# Oryctolagus cuniculus GLUL Glutamine synthetase

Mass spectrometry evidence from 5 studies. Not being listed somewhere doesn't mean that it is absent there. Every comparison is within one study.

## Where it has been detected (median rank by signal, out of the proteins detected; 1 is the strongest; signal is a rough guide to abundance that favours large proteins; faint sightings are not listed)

• liver (Oryctolagus cuniculus with Rabbit haemorrhagic disease virus) [#190 of 1200 (1 study)]
• liver [#220 of 800 (3 studies, 190 to 400)]
• heart left ventricle [#2000 of 4300 (1 study)]

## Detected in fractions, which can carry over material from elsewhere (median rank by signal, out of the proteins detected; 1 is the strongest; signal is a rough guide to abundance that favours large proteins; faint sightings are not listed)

• brain, extracellular vesicles [#18 of 1600 (1 study)]